**Os02g0707900 Ethylene-responsive protein-like in Oryza sativa**

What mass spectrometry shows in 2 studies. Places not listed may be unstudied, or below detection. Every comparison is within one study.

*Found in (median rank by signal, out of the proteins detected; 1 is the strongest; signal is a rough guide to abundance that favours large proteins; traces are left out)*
  seed [#1900 of 6000 (1 study)]
  leaf [#3100 of 7700 (2 studies, 2900 to 3300)]

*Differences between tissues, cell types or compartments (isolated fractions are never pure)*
  Oryza sativa | seed vs leaf | 1.8× higher (n=3)